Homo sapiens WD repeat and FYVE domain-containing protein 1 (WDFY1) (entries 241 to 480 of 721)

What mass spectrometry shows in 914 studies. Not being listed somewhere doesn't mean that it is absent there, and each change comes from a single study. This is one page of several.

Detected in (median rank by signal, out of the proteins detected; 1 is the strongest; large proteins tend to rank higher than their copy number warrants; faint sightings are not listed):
iPSC-derived neurons	#2500 of 6800 (6 studies, 1700 to 3400)
BJ-5ta cells	#2400 of 6400 (1 study)
trophectoderm-like cells	#2800 of 8600 (1 study)
C3A cells	#1800 of 3400 (1 study)
fibroblasts	#2300 of 5700 (6 studies, 1200 to 2600)
colon organoids	#2100 of 4800 (2 studies, 1200 to 3000)
granulosa cells	#1900 of 4000 (4 studies, 1400 to 2400)
neural stem cell spheroids	#1600 of 2600 (1 study)
bone marrow mesenchymal stromal cells	#2100 of 4800 (2 studies, 2000 to 2200)
Ewing sarcoma xenograft tumors (Homo sapiens with Mus musculus)	#2300 of 5600 (1 study)
pancreatic tumor stroma	#1300 of 1900 (1 study)
pancreatic tumor epithelium	#1700 of 3200 (1 study)
cultured breast cell line	#2600 of 6900 (1 study)
colorectal cancer organoids	#2400 of 6200 (3 studies, 1900 to 3200)
brain endothelial cells	#2800 of 8500 (1 study)
SaOS-2 cells	#2300 of 5400 (2 studies, 2100 to 2400)
BLM cells	#2700 of 7700 (1 study)
cardiac fibroblasts	#1700 of 3200 (2 studies, 1400 to 2100)
MOLM-13 cells	#2700 of 7600 (2 studies, 2000 to 3300)
astrocytes (Homo sapiens with Human immunodeficiency virus 1 with Severe acute respiratory syndrome coronavirus 2)	#2300 of 5600 (1 study)
NLF cells	#1800 of 3600 (1 study)
NCI-H929 cells	#2900 of 8500 (1 study)
blood outgrowth endothelial cells	#2800 of 8300 (1 study)
iPSC-derived microglia	#2100 of 4800 (4 studies, 850 to 3000)
WI-38 cells	#1600 of 2500 (1 study)
muscle-tendon tissue	#1700 of 3000 (1 study)
THP-1 macrophages (Homo sapiens with Vaccinia virus)	#2700 of 7200 (1 study)
intestinal epithelial cell monolayers	#2300 of 5500 (1 study)
internal thoracic artery endothelial cells	#1700 of 3000 (1 study)
tonsil	#2200 of 5000 (1 study)
pluripotent stem cell-derived neurons	#2000 of 4100 (1 study)
lung tumor	#2200 of 4700 (5 studies, 1900 to 2800)
Panc-1 cells	#2600 of 6600 (5 studies, 1800 to 3400)
astrocytes	#2200 of 4800 (2 studies, 1800 to 2500)
head and neck squamous cell carcinoma tumor	#3000 of 9200 (1 study)
skin	#2100 of 4200 (6 studies, 1700 to 3000)
H4 cells	#2300 of 5100 (1 study)
HFFF-TERT fibroblasts (Homo sapiens with Human betaherpesvirus 5)	#2700 of 7000 (2 studies, 2600 to 2800)
adrenal gland	#2600 of 6900 (2 studies, 2600 to 2700)
cerebral cortex	#2400 of 5500 (5 studies, 1400 to 3200)
pluripotent stem cells	#2400 of 5600 (1 study)
astrocytes (Homo sapiens with Severe acute respiratory syndrome coronavirus 2)	#2400 of 5600 (1 study)
femoral artery	#1900 of 3600 (1 study)
SF188 cells	#1700 of 2800 (1 study)
U2OS cells	#2600 of 6700 (12 studies, middle half 2400 to 3500)
cartilage chondrocytes	#1800 of 3100 (1 study)
EA.hy926 cells	#2900 of 7900 (2 studies, 2400 to 3300)
choroid plexus organoids	#2600 of 6300 (1 study)
peripheral blood leukocytes	#2100 of 4100 (1 study)
mobilized peripheral blood CD34+ cells	#3000 of 8300 (1 study)
Calu-3 cells	#2800 of 7400 (2 studies, 2400 to 3200)
giant cell tumor of bone cells	#2700 of 7000 (1 study)
iPSC-derived macrophages	#2200 of 4500 (4 studies, 1000 to 3500)
OCI-AML5 cells	#2500 of 5900 (1 study)
Hep3B2.1-7 cells	#2700 of 6600 (1 study)
kidney endothelial cells	#3000 of 8500 (1 study)
iPS cells	#2000 of 3800 (4 studies, 1900 to 4000)
Calu-3 cells (Homo sapiens with Severe acute respiratory syndrome coronavirus 2)	#2800 of 7400 (4 studies, 2600 to 3300)
fibroblasts (Homo sapiens with Human betaherpesvirus 5)	#2700 of 6900 (1 study)
glioma stem cells	#3100 of 8500 (2 studies, 2200 to 4000)
SK-N-SH cells (Homo sapiens with Japanese encephalitis virus)	#1900 of 3200 (1 study)
lung endothelial cells	#3100 of 8500 (1 study)
pancreatic stroma	#2400 of 5300 (1 study)
subcutaneous adipose tissue	#2100 of 3900 (1 study)
medulloblastoma	#2900 of 7700 (2 studies, 2200 to 3600)
brainstem	#2100 of 4000 (1 study)
PC-3 cells	#2700 of 6600 (8 studies, middle half 2600 to 3500)
iPSC-derived astrocytes	#2800 of 6800 (4 studies, 2200 to 3400)
peripheral blood mononuclear cells	#2600 of 6100 (4 studies, 1400 to 2900)
OE33 cells	#2300 of 4600 (2 studies, 2100 to 2400)
iPSC-derived myoblasts	#2500 of 5700 (1 study)
AsPC-1 cells	#2100 of 4000 (3 studies, 1600 to 2600)
Huh7 cells	#2900 of 7300 (10 studies, middle half 2000 to 3300)
kidney tubulointerstitium	#2800 of 6800 (1 study)
entorhinal cortex	#2300 of 4800 (1 study)
T-REx-293 cells	#3200 of 8900 (1 study)
nasal epithelium ALI culture (Homo sapiens with Severe acute respiratory syndrome coronavirus 2)	#2200 of 4300 (1 study)
COR-L24 cells	#3100 of 8500 (1 study)
A549 cells (Homo sapiens with Simian adenovirus Y25 with Severe acute respiratory syndrome coronavirus 2)	#2700 of 6400 (1 study)
A2780 cells	#2900 of 7300 (3 studies, 2600 to 3600)
nasal epithelium ALI culture	#2200 of 4300 (1 study)
liver endothelial cells	#3200 of 8400 (1 study)
hESC-derived organoids	#2900 of 7200 (1 study)
articular chondrocytes	#2900 of 7200 (1 study)
HFFF2 cells	#2800 of 6700 (1 study)
LM2 cells	#3000 of 7400 (1 study)
urothelial cells (Homo sapiens with BK polyomavirus)	#3000 of 7500 (1 study)
WaGa cells (Homo sapiens with Merkel cell polyomavirus)	#2200 of 4200 (1 study)
MM.1S cells	#2800 of 6400 (6 studies, 1100 to 3800)
cerebral organoids	#2700 of 6100 (7 studies, 1800 to 3200)
parietal cortex	#2100 of 3700 (1 study)
urothelial cells	#3000 of 7500 (1 study)
MEL202 R625G-DEG cells	#3100 of 7900 (1 study)
fibroblasts (Homo sapiens with human cytomegalovirus)	#2800 of 6600 (1 study)
luminal progenitor cells	#2700 of 5800 (1 study)
stem cell-derived cerebral organoids	#2600 of 5600 (1 study)
OCI cells	#1900 of 2900 (1 study)
activated CD4+ T cells	#2100 of 3400 (1 study)
myoblasts	#2000 of 3400 (1 study)
left atrium	#2500 of 5300 (1 study)
HFF-1 cells	#2600 of 5400 (3 studies, 1500 to 2800)
HFFF2 cells (Homo sapiens with Human betaherpesvirus 5)	#2900 of 6800 (1 study)
GSC456 glioblastoma stem cells	#2900 of 7000 (1 study)
rectal cancer	#2200 of 4000 (1 study)
cortical organoids	#2400 of 4900 (4 studies, 1500 to 3300)
induced regulatory T cells	#2100 of 3500 (1 study)
U1 cells (Homo sapiens with Human immunodeficiency virus 1)	#2800 of 6400 (1 study)
myotubes	#2400 of 4800 (1 study)
perirhinal cortex	#2500 of 4900 (1 study)
induced neurons	#2900 of 7000 (4 studies, 1900 to 3200)
SNU-387 cells	#2800 of 6300 (2 studies, 2400 to 3200)
Capan-2 cells	#2500 of 4900 (1 study)
high-grade glioma	#2400 of 4600 (1 study)
myoblasts (Homo sapiens with Zika virus)	#2000 of 3300 (1 study)
pancreatic cancer cells	#3000 of 7000 (2 studies, 1900 to 4000)
thyroid gland	#2300 of 4100 (2 studies, 2000 to 2500)
mitral valve	#1900 of 3000 (1 study)
NCI-H1975 cells	#3200 of 7900 (1 study)
temporal lobe	#2200 of 3800 (1 study)
vertebra	#2700 of 5700 (1 study)
iPSC-derived endothelial cells	#2900 of 6700 (1 study)
MDA-MB-231 cells	#2700 of 5600 (23 studies, middle half 2100 to 3300)
substantia nigra	#2500 of 5000 (2 studies, 2100 to 2900)
HSMM-C3 cells	#2300 of 4100 (1 study)
Ishikawa cells	#2900 of 6800 (1 study)
jejunal enteroids	#2900 of 6700 (1 study)
urinary bladder	#2400 of 4600 (1 study)
bronchial epithelial cells	#2400 of 4600 (2 studies, 1900 to 3000)
SK-N-SH cells (Homo sapiens with West Nile virus)	#2000 of 3200 (1 study)
SK-MEL-239 cells	#2500 of 4700 (1 study)
dentate gyrus	#2500 of 4900 (1 study)
SK-N-SH cells	#2100 of 3300 (1 study)
liver	#2500 of 4900 (14 studies, middle half 2100 to 2900)
diffuse intrinsic pontine glioma cells	#2200 of 3800 (1 study)
colorectal tumor	#2800 of 6100 (3 studies, 2100 to 3000)
pericytes	#2900 of 6500 (1 study)
acute myeloid leukemia cells	#2400 of 4300 (1 study)
trophoblast stem cells	#2600 of 5200 (2 studies, 2400 to 2800)
transplanted colon organoids	#2500 of 4700 (1 study)
bile duct	#2500 of 4600 (1 study)
HMC3 cells	#3300 of 8100 (2 studies, 3100 to 3400)
brainstem organoids	#2000 of 3000 (1 study)
A549 cells (Homo sapiens with Influenza A virus)	#3400 of 8600 (3 studies, 2300 to 3600)
skull	#2600 of 5100 (1 study)
HT-1080 cells	#2600 of 5000 (5 studies, 2400 to 3000)
SK-HEP-1 cells	#2200 of 3600 (1 study)
H226 cells	#2100 of 3100 (1 study)
A431 cells	#3300 of 8000 (2 studies, 2600 to 4000)
colon	#2500 of 4600 (4 studies, 2200 to 2700)
carotid atherosclerotic plaque	#2400 of 4400 (1 study)
premotor cortex	#2200 of 3700 (1 study)
ES-2 cells	#2600 of 4800 (1 study)
skin organoid epidermis	#3100 of 7100 (1 study)
BT-20 cells	#3300 of 8100 (1 study)
WPMY-1 cells	#2000 of 3100 (1 study)
paraganglioma	#2200 of 3500 (1 study)
T cells	#2600 of 5100 (3 studies, 2300 to 3300)
left ventricle	#2900 of 6200 (3 studies, 2500 to 4900)
AGS cells	#2700 of 5300 (3 studies, 2400 to 2700)
HAP1 cells	#3100 of 7100 (9 studies, middle half 2800 to 3800)
VCaP cells	#2900 of 6300 (2 studies, 2900 to 3000)
EGI-1 cells	#2800 of 5800 (1 study)
HPAF-II cells	#2600 of 4900 (1 study)
hematopoietic stem cells	#2200 of 3500 (1 study)
breast	#3000 of 6600 (2 studies, 1900 to 4100)
JHOC-5 cells	#3100 of 6900 (2 studies, 2700 to 3500)
JJN-3 cells	#3400 of 8400 (1 study)
NCI-H1568 cells	#3200 of 7200 (1 study)
A549 cells (Homo sapiens with Human adenovirus C serotype 5)	#2800 of 5600 (1 study)
HMy2.C1R cells	#3300 of 7700 (1 study)
cultured cancer cells	#3400 of 8300 (1 study)
SK-N-BE(2) cells	#3100 of 6800 (2 studies, 3000 to 3200)
right atrium	#2700 of 5200 (2 studies, 2400 to 3100)
memory T cells	#2800 of 5500 (1 study)
cancer cell lines	#3200 of 6900 (2 studies, 2100 to 4200)
EOL-1 cells	#2900 of 5900 (1 study)
CuFi-5 cells	#2300 of 3700 (1 study)
brain	#2700 of 4900 (4 studies, 1900 to 3100)
frontal cortex	#2400 of 4100 (3 studies, 1300 to 2800)
SW1463 cells	#3500 of 8600 (1 study)
A549 cells	#3100 of 6700 (22 studies, middle half 2600 to 3700)
iPSC-derived cardiomyocytes	#3000 of 6400 (4 studies, 2200 to 3800)
DKFZ-BT40 cells	#2900 of 5600 (1 study)
SW480 and SW620 cells	#2300 of 3700 (1 study)
stem cell-derived islets	#2600 of 4700 (1 study)
NT2-D1 cells	#2700 of 4800 (1 study)
QH cells	#2300 of 3500 (1 study)
iPSC-derived dopaminergic neurons	#3600 of 8800 (1 study)
DLD-1 cells	#3400 of 7800 (4 studies, 2600 to 4900)
MCF7 and T47D cells	#3300 of 7400 (1 study)
dermal microvascular endothelial cells	#3200 of 6700 (2 studies, 2200 to 4100)
imBMEP-A cells	#2300 of 3500 (1 study)
RD cells	#3400 of 7700 (2 studies, 2900 to 3800)
kidney	#2600 of 4500 (3 studies, 1900 to 2900)
OCI-Ly1 cells	#3400 of 7900 (1 study)
HFFF-TERT fibroblasts (Homo sapiens with Vaccinia virus)	#3200 of 6900 (2 studies, 2900 to 3600)
pelvis	#2900 of 5400 (1 study)
lymphoma cell lines	#3700 of 9100 (1 study)
iPSC-derived cardiac cells	#3200 of 6800 (1 study)
HepAD38 cells	#2600 of 4400 (1 study)
KURAMOCHI cells	#2800 of 5100 (1 study)
MCF-7 cells	#3300 of 7000 (14 studies, middle half 2900 to 3900)
HFFF-TERT fibroblasts	#3300 of 6900 (2 studies, 3000 to 3600)
SK-N-BE(2)-C cells	#2700 of 4700 (1 study)
MFM223 and MDA-MB-231 cells	#3300 of 6900 (1 study)
HEK293T cells	#3200 of 6700 (22 studies, middle half 2800 to 3800)
BT-549 cells	#3400 of 7200 (2 studies, 3200 to 3600)
KYSE-270 cells	#3600 of 8300 (1 study)
HEK293 cells	#3300 of 7100 (32 studies, middle half 2700 to 4400)
SUM159PT cells	#3000 of 5600 (5 studies, 2100 to 3700)
hippocampus	#2700 of 4700 (2 studies, 2000 to 3500)
KM12L4a cells	#3000 of 5600 (1 study)
NALM-6 cells	#3600 of 8100 (1 study)
kidney cortex	#3200 of 6200 (1 study)
medulloblastoma tumor	#3700 of 8300 (1 study)
HCT116 cells	#3300 of 6700 (19 studies, middle half 3000 to 3800)
LOUCY cells	#2400 of 3600 (1 study)
LUHMES cells	#2800 of 4700 (2 studies, 2500 to 3000)
PSN1 cells	#3800 of 8900 (1 study)
LS174T cells	#3100 of 6000 (1 study)
embryoid bodies	#3500 of 7200 (1 study)
patient-derived tumoroids	#3300 of 6600 (1 study)
brain organoids (Homo sapiens with Oropouche virus)	#3000 of 5200 (1 study)
esophagus	#3200 of 5900 (2 studies, 2900 to 3400)
bronchial epithelial cells (Homo sapiens with Severe acute respiratory syndrome-related coronavirus)	#3000 of 5400 (1 study)
neuroblastoma cells	#2500 of 3800 (1 study)
MEG-01 cells	#3500 of 7300 (2 studies)
KM12C cells	#3400 of 6800 (1 study)
NBL-S cells	#2600 of 3900 (1 study)
SNU-423 cells	#3300 of 6600 (1 study)
jejunal mucosa	#3300 of 6400 (1 study)
BT-474 cells	#3200 of 6100 (3 studies, 2900 to 4100)
colon goblet cells	#3400 of 6800 (1 study)
NB1 cells	#3800 of 8300 (2 studies, 2900 to 4700)
HaCaT cells	#3800 of 8400 (3 studies, 3400 to 3800)
RH36 cells	#2700 of 4300 (1 study)
anterior lens capsule	#3100 of 5500 (1 study)
MIA PaCa-2 cells	#3400 of 6400 (6 studies, 3100 to 4300)
HLE-B3 cells	#2900 of 4600 (1 study)
RC-K8 cells	#3700 of 7800 (1 study)